LOC107941454 – Probable calcium-binding protein CML27, Gossypium hirsutum [A0A1U8MY42]

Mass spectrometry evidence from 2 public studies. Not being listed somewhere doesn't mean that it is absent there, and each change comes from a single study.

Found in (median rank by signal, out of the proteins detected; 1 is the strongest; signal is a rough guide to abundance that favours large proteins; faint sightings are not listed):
* mature pollen  #600 of 4400 (1 study)
* pollen  #320 of 810 (1 study)
* anther  #1100 of 3100 (1 study)
* pollen, binucleate microspore stage  #2100 of 4500 (1 study)
* pollen, tetrad stage  #2600 of 4400 (1 study)